**tRNA-binding domain-containing protein (LOC100809851) in Glycine max**

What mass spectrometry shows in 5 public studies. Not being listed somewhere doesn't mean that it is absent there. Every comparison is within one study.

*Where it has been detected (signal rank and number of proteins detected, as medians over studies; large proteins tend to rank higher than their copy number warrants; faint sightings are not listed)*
- tempeh (microbial community with Glycine max) [#690 of 1100 (1 study)]
- alternative protein food [#1700 of 4300 (1 study)]
- seed [#1500 of 3500 (1 study)]
- leaf [#3100 of 7200 (1 study)]

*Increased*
- roots including hypocotyl of 4-day-old soybean seedlings, cultivar Enrei | flooding (2 days) vs non-flooded, in wild type | 2.3-fold (n=3)
- roots including hypocotyl of 4-day-old soybean seedlings, flooding-tolerant mutant line | flooding (2 days) vs non-flooded, in mutant line | 2.1-fold (n=3)